OsJ_01142 AB hydrolase-1 domain-containing protein in Oryza sativa

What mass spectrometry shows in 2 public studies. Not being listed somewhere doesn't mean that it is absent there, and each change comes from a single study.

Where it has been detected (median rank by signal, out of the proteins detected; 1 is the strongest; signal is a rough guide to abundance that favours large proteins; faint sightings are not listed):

- seed	#1300 of 6000 (1 study)
- leaf	#2700 of 7700 (2 studies, 2000 to 3400)

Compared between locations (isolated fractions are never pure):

- seed vs leaf, in Oryza sativa: 1.8× higher (n=3)